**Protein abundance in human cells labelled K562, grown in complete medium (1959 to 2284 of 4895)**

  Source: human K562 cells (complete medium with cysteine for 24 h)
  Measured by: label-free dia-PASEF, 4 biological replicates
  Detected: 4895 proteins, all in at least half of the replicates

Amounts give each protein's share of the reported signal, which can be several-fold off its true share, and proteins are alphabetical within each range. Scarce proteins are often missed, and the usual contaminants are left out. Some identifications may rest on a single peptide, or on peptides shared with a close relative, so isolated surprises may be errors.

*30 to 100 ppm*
  AASDHPPT
  ACBD3
  ACTN1
  ADAT2
  ADGRE5
  ADSL
  AGK
  AHCYL1
  AK6
  AKR7A2
  ANAPC13
  ANK1
  ANKRD54
  APIP
  ARPC5L
  ASH2L
  ATF2
  ATF7
  ATP5F1C
  ATP5PO
  ATXN10
  ATXN1L
  BABAM1
  BCL2L13
  BCL7B
  BCR
  BLM
  BORCS6
  BPNT1
  BRIX1
  BYSL
  BZW1
  CAB39
  CAPZA2
  CCDC25
  CCDC28B
  CCNA2
  CCNB1
  CD46
  CD58
  CD81
  CDC42EP1
  CDCA2
  CDK11A
  CEBPB
  CENPC
  CEP85
  CFAP36
  CHMP1B
  CISD2
  CLASRP
  CLSPN
  CLTCL1
  COLGALT1
  COPS3
  COPS4
  COPS6
  COX6C
  CPPED1
  CRTC1
  CRTC2
  CSNK2A1
  CTNNBIP1
  CTNND1
  CUEDC2
  CUL1
  CWC27
  CYB5A
  DDA1
  DDRGK1
  DDX23
  DDX3X
  DDX46
  DIDO1
  DMTN
  DNAJC1
  DNAJC17
  DNAJC7
  DNPEP
  DPP3
  DTYMK
  EAF1
  EHD2
  EHMT2
  EXOSC3
  EXOSC6
  FAM32A
  FOXJ3
  FXR1
  FYB1
  GABPA
  GABPB1
  GCFC2
  GDI1
  GET3
  GET4
  GGA3
  GGH
  GIGYF1
  GINS3
  GLB1
  GNPDA1
  GOSR1
  GOSR2
  GPBP1
  GPBP1L1
  GPS1
  GRHPR
  GTF3C6
  GTSE1
  GUK1
  GUSB
  HADHA
  HMMR
  HOOK3
  HSDL2
  HSPA14
  HTRA2
  IFT25
  IL18
  IMPA1
  IPO4
  KAT8
  KCMF1
  KIDINS220
  KIF11
  KLC4
  KLF1
  KNOP1
  LARP4B
  LARS1
  LEMD2
  LMAN2
  LNPEP
  LRIF1
  LUC7L
  LUZP1
  LYPLAL1
  LYSMD2
  MAD1L1
  MAGEC1
  MAN2B1
  MAP2K2
  MAP7
  MAP7D1
  MED11
  MED22
  MED30
  MED9
  METAP1
  METAP2
  METTL3
  MIA3
  MORC3
  MPZL1
  MRE11
  MRPL14
  MRPL52
  MRPS18A
  MRPS28
  MRPS31
  MRRF
  MSH2
  MTFR1L
  MTHFR
  MZT1
  NAE1
  NCOA6
  NDUFA4
  NDUFAF8
  NDUFB10
  NDUFS5
  NELFA
  NELFB
  NFYA
  NIBAN1
  NIF3L1
  NPLOC4
  NQO2
  NRBP1
  NSF
  NUP205
  NUP85
  OGFR
  ORC2
  OS9
  OSBP
  OSGEP
  OSTM1
  P3H1
  P4HA1
  PACSIN2
  PALM
  PBK
  PCYT1A
  PDHA1
  PEX14
  PGRMC2
  PHACTR4
  PHC2
  PHF10
  PINX1
  PIR
  PITPNB
  PLAA
  PLBD2
  PMPCB
  PNISR
  POLDIP3
  POLR1H
  POLR3GL
  POM121C
  PPP1CC
  PPP2R2A
  PPP4C
  PPP4R1
  PPP4R2
  PPP5C
  PPP6C
  PPT1
  PRAME
  PRKAR1A
  PRKAR2A
  PRP4K
  PRPF3
  PRPF8
  PRPSAP2
  PTPN12
  PXN
  PYCR2
  Q6ZSR9 Uncharacterized protein FLJ45252
  QPRT
  RAB1B
  RAB21
  RAB2A
  RAB3GAP1
  RAC1
  RAE1
  RAVER1
  RBM15
  RBM39
  RBM6
  RDH13
  REEP6
  REXO4
  RFC4
  RHEB
  RIPK1
  RNF169
  RPAP3
  RRM1
  RRP8
  RSL1D1
  RSRC2
  SCYL1
  SDCBP
  SEC22B
  SEC23B
  SETD2
  SIN3A
  SLC25A1
  SLK
  SMARCA4
  SMN1
  SNRNP48
  SNX5
  SORD
  SP6
  SPTA1
  SPTBN1
  SPTY2D1
  SSX2
  STAM2
  STAT2
  STX3
  SUGP1
  SUMF2
  SUPT16H
  SYNRG
  SYPL1
  TBC1D15
  TBC1D5
  TBCC
  TCF3
  TGFB1
  THOC6
  TIMP1
  TJAP1
  TJP1
  TK1
  TNIP1
  TNPO2
  TOM1
  TOMM5
  TPMT
  TPP2
  TRIP11
  TSNAX
  TUBG1
  TWF2
  UBE2E1
  UBE2H
  UBE2R2
  UBR2
  UGP2
  UPF2
  UQCR10
  USP24
  VAMP3
  VCX/VCX3B/VCX2/…
  VPS29
  VTI1A
  WASH3P/WASH2P
  WASHC2A
  ZC3HC1
  ZDHHC5
  ZNF148
  ZNF22
  ZNF281
  ZNF318
  ZNF326
  ZNF330
  ZNF579
  ZNF629
  ZNHIT3
  ZSCAN26